Title: Polar metabolites and lysophospholipids in portal vein plasma of high-fat-fed 129S1 mice

This sample is portal venous plasma, the blood draining the gut on its way to the liver. It came from male 129S1 mice, a strain resistant to diet-induced metabolic syndrome, fed a 60%-fat diet for 12 weeks. Blood was collected under anaesthesia after a 2-hour fast and analysed by hydrophilic-interaction LC-MS in positive ion mode.

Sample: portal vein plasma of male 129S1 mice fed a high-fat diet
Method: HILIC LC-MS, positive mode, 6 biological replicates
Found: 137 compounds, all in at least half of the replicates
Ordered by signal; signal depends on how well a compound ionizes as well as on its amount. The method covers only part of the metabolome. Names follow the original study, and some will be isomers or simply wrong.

rank,metabolite
1,Leucine
2,Valine
3,Isoleucine
4,Tryptophan
5,Phenylalanine
6,Histidine
7,LPC 16:0
8,Tyrosine
9,LPC 18:0
10,Dimethylarginine
11,LPC 18:2
12,Phosphocholine
13,CAR 2:0
14,Betaine
15,Carnitine
16,LPC 18:1
17,SDMA
18,LPC 18:3
19,DMGV
20,Choline
21,Taurine
22,Creatine
23,LPC 20:3
24,Proline
25,PC 34:3
26,PE P-38:6 or PE O-38:7
27,PE 38:4
28,PE P-40:6 or PE O-40:7
29,PE 38:6
30,Lysine
31,Glutamine
32,PE P-38:4 or PE O-38:5
33,PE 36:2
34,Arginine
35,PC P-38:5 or PC O-38:6
36,Nicotinamide
37,PE P-38:5 or PE O-38:6
38,PC O-36:5 or PC P-36:4
39,LPE 20:0
40,LPC 16:1
41,Aminoisobutyric acid
42,PE P-36:4 or PE O-36:5
43,LPE 18:0
44,PE 36:4
45,PE 40:6
46,PC P-38:6 or PC O-38:7
47,Creatinine
48,GABA
49,Glycerophosphocholine
50,PE 34:2
51,LPE 16:0
52,Methionine
53,LPE 18:2
54,3-Dehydroxycarnitine
55,Pantothenic acid
56,Alanine
57,LPC 20:1
58,LPC 24:0
59,CAR 16:0
60,PC 32:2
61,LPC O-18:1
62,PC P-34:2 or PC O-34:3
63,Citrulline
64,LPE 18:1
65,PE P-36:2 or PE O-36:3
66,"N6,N6,N6-Trimethyllysine"
67,CAR 4:0
68,PE P-34:1 or PE O-34:2
69,CAR 4:0;O
70,Ornithine
71,PE P-34:2 or PE O-34:3
72,CAR 3:0
73,Threonine
74,PC 30:0
75,Dimethylglycine
76,Ureidopropionic acid
77,CAR 18:1
78,CAR 5:0
79,Asparagine
80,N1-Acetylspermidine
81,Pipecolic acid
82,Cytosine
83,Cer 18:1;O2/16:0
84,Glutamic acid
85,1-Methylnicotinamide
86,N-Monomethylarginine
87,Deoxycytidine
88,Thiamine
89,CAR 18:2
90,CAR 14:0
91,CAR 18:0
92,Serine
93,Acisoga
94,Hydroxyproline
95,N-Acetylgalactosamine
96,1-Methylhistamine
97,LPC O-16:1
98,CAR DC3:0(2Me)
99,Anserine
100,Glycine
101,1-Methylguanosine
102,CAR 18:1;O
103,7-Methylguanine
104,Imidazolepropionic acid
105,Linoleoyl ethanolamide
106,Histamine
107,"N6,N6-Dimethyllysine"
108,Methylimidazoleacetic acid
109,N6-Methyllysine
110,5-Methylcytidine
111,PE 34:0
112,N6-Acetyllysine
113,N-Acetylleucine
114,Trimethylamine N-oxide
115,Myristoleic acid
116,N-Lauroylglycine
117,Methionine sulfoxide
118,Kynurenic acid
119,Adenosine
120,CAR 16:0;O
121,Proline betaine
122,Prolylglycine
123,Imidazoleacetic acid
124,Cyclohexylamine
125,Trigonelline
126,N-Acetylarginine
127,Putrescine
128,N-Methylproline
129,4-Acetamidobutanoic acid
130,CAR DC3:0
131,Ala-Ala
132,Sphinganine
133,N-Acetylputrescine
134,Anthranilic acid
135,Ectoine
136,Hypotaurine
137,Acetylcholine

Leucine, valine and isoleucine lead, followed by tryptophan, phenylalanine and histidine, then lysophosphatidylcholines. Phosphocholine and choline rank higher here than in the matching cardiac blood. The ranking follows signal intensity rather than concentration.